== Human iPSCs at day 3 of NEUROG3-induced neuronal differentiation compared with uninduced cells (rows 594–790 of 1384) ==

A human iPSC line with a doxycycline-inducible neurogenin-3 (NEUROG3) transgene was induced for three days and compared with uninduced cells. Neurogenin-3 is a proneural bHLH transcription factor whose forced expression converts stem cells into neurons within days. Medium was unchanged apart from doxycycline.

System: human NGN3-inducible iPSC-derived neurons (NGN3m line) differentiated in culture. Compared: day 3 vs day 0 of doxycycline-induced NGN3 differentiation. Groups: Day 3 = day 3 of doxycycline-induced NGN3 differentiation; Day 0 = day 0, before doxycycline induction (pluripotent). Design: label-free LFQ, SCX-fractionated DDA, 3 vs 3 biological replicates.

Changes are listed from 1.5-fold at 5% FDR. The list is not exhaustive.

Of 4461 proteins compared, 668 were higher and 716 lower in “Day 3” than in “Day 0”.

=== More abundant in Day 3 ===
gene_name	factor	consistent_replicates
TARDBP	2.3×	3/3
SH3GLB1	2.3×	3/3
MACROH2A1	2.3×	3/3
AIP	2.3×	3/3
PHLDB2	2.3×	3/3
CMPK1	2.3×	3/3
TST	2.3×	3/3
XRN1	2.3×	3/3
P4HA1	2.3×	3/3
NUDT15	2.3×	3/3
VPS39	2.3×	3/3
CD81	2.3×	3/3
NOL4L	2.3×	3/3
TIGAR	2.3×	3/3
COLGALT1	2.3×	3/3
AASDHPPT	2.2×	3/3
GBE1	2.2×	3/3
PRKCD	2.2×	3/3
SEPTIN9	2.2×	3/3
SRSF7	2.2×	3/3
GALK1	2.2×	3/3
EPB41L5	2.2×	3/3
FYTTD1	2.2×	3/3
TCF12	2.2×	3/3
UBL5	2.2×	3/3
PRDX2	2.2×	3/3
SNX9	2.2×	3/3
TERF2	2.2×	3/3
LIN7A	2.2×	2/2
IDI1	2.2×	3/3
UHRF1	2.2×	3/3
OGFR	2.2×	3/3
MAP1S	2.2×	3/3
C12orf57	2.2×	3/3
VPS25	2.1×	3/3
MLLT11	2.1×	3/3
GDAP1	2.1×	2/2
TRIM26	2.1×	3/3
NOVA2	2.1×	3/3
COQ8A	2.1×	3/3
CTSL	2.1×	3/3
GAMT	2.1×	3/3
DGLUCY	2.1×	3/3
PAQR4	2.1×	2/2
AP1M1	2.1×	3/3
QSOX2	2.1×	3/3
TBCA	2.1×	3/3
VAPA	2.1×	3/3
PBXIP1	2.1×	3/3
MECP2	2.1×	3/3
GSTO1	2.1×	3/3
ABHD10	2.1×	3/3
VRK1	2.1×	3/3
EPHX1	2.1×	3/3
HNRNPUL2	2.1×	3/3
LIMA1	2.1×	3/3
PDPK1/PDPK2P	2.1×	3/3
STAM	2.1×	3/3
PSMD9	2.1×	3/3
HARS1	2.1×	3/3
RPS23	2.1×	3/3
HARS2	2.1×	3/3
NAPG	2×	3/3
CCDC25	2×	3/3
RTF2	2×	3/3
NDUFAF4	2×	3/3
MACF1	2×	3/3
DYNLT1	2×	3/3
DYNC1H1	2×	3/3
MPC2	2×	3/3
AKAP12	2×	3/3
HSD17B12	2×	3/3
HACD3	2×	3/3
CFAP20	2×	3/3
UBA5	2×	3/3
MAPK8	2×	3/3
TXN	2×	3/3
RCOR2	2×	3/3
SRSF6	2×	3/3
SREK1	2×	3/3
SLC25A3	2×	3/3
NONO	2×	3/3
CDC45	2×	3/3
GLRX	2×	3/3
GNE	2×	3/3
DCTN3	2×	3/3
ATAD2B	2×	3/3
NSD2	2×	3/3
VPS11	2×	3/3
DPYSL2	2×	3/3
SPC24	1.9×	3/3
CDC42EP4	1.9×	3/3
SEC31A	1.9×	3/3
CYCS	1.9×	3/3
DNAJA4	1.9×	2/2
PLOD1	1.9×	3/3
HSPA6/HSPA7	1.9×	3/3
RABGAP1	1.9×	3/3
MEX3B	1.9×	3/3

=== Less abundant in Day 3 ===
gene_name	factor	consistent_replicates
EIF2AK2	2.2×	3/3
SPECC1	2.2×	2/2
RPL7L1	2.2×	3/3
RSL24D1	2.2×	3/3
NSA2	2.2×	3/3
FADS2	2.2×	3/3
BRD3	2.2×	3/3
TIMM13	2.2×	3/3
GIGYF1	2.2×	2/2
CCNB2	2.2×	3/3
AGTPBP1	2.2×	3/3
CEP192	2.2×	2/2
OBSL1	2.2×	3/3
ARHGAP19	2.2×	3/3
NBEA	2.2×	3/3
DIAPH3	2.2×	3/3
CUX1	2.2×	3/3
DDX54	2.1×	3/3
SLC2A3	2.1×	3/3
GCSH	2.1×	3/3
ZNF106	2.1×	3/3
FKBP5	2.1×	3/3
LPP	2.1×	3/3
PNP	2.1×	3/3
ZNHIT6	2.1×	3/3
SUOX	2.1×	2/2
LAMTOR5	2.1×	3/3
KNOP1	2.1×	3/3
PYGL	2.1×	3/3
SKA1	2.1×	3/3
KIF23	2.1×	3/3
RINT1	2.1×	3/3
GCLC	2.1×	3/3
DAG1	2.1×	3/3
KDM4A	2.1×	3/3
NOB1	2.1×	3/3
CTSC	2.1×	3/3
SRFBP1	2.1×	2/2
CRABP1	2.1×	3/3
N4BP2	2.1×	3/3
ABCC1	2.1×	3/3
SIRT5	2.1×	3/3
AAGAB	2.1×	3/3
ADNP2	2.1×	3/3
RIF1	2.1×	3/3
USP8	2.1×	3/3
EHD4	2×	3/3
SMG8	2×	3/3
POLD3	2×	3/3
CLUH	2×	3/3
EDRF1	2×	3/3
GYG1	2×	3/3
PINX1	2×	3/3
ADGRL2	2×	3/3
MTIF2	2×	3/3
SNAP23	2×	3/3
ALDH1B1	2×	3/3
NAA50	2×	3/3
COX7A2	2×	3/3
S100A10	2×	2/2
NUFIP2	2×	3/3
BUB1	2×	3/3
SLX9	2×	3/3
PPP3R1	2×	3/3
HELLS	2×	3/3
CDCA5	2×	3/3
SINHCAF	2×	3/3
ATXN2	2×	3/3
BEND3	2×	3/3
WDR4	2×	2/2
PSAT1	2×	3/3
RRS1	2×	3/3
PSMG3	2×	3/3
FAM98A	2×	3/3
CALB1	2×	3/3
GULP1	2×	3/3
DHX37	2×	3/3
RPUSD2	2×	3/3
NEPRO	2×	2/2
FHIP2A	2×	3/3
ATXN10	2×	3/3
MYO10	2×	2/2
LSM14B	2×	3/3
DNA2	2×	3/3
DNAAF5	1.9×	3/3
ZFAND6	1.9×	2/2
RAVER2	1.9×	2/2
SMG7	1.9×	2/2
SERPINB9	1.9×	3/3
KIF2C	1.9×	3/3
KIF18B	1.9×	2/2
POLRMT	1.9×	2/2
HK2	1.9×	3/3
LTV1	1.9×	3/3
UPF2	1.9×	3/3
CENPH	1.9×	3/3
GLUL	1.9×	3/3
UBP1	1.9×	3/3